**Oryctolagus cuniculus DDOST – Dolichyl-diphosphooligosaccharide--protein glycosyltransferase 48 kDa subunit**

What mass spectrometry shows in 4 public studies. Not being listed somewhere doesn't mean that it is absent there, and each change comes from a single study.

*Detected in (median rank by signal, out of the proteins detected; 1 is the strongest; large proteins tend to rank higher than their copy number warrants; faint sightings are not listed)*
• liver [no. 280 of 800 (3 studies, 240 to 400)]
• liver (Oryctolagus cuniculus with Rabbit haemorrhagic disease virus) [no. 460 of 1200 (1 study)]
• heart left ventricle [no. 1200 of 4300 (1 study)]